Title: Bos taurus PNPLA8 (Calcium-independent phospholipase A2-gamma)

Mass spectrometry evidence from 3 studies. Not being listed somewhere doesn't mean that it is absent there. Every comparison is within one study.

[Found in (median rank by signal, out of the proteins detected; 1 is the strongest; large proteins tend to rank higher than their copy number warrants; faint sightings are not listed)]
sperm | rank 1300 of 2500 (1 study)
kidney | rank 2200 of 5200 (1 study)
myoblasts | rank 2200 of 4800 (1 study)